## C2:0 N-Acyl 5-aminovaleric acid

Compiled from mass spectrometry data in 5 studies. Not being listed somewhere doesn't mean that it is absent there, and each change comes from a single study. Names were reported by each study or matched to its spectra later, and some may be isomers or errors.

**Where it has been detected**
gill (Bathymodiolus puteoserpentis)	1 study
liver (Mus musculus)	1 study
plant tissue (Selaginella moellendorffii)	1 study
feces (microbial community with Mus musculus)	1 study
algae extract (unidentified marine algae)	1 study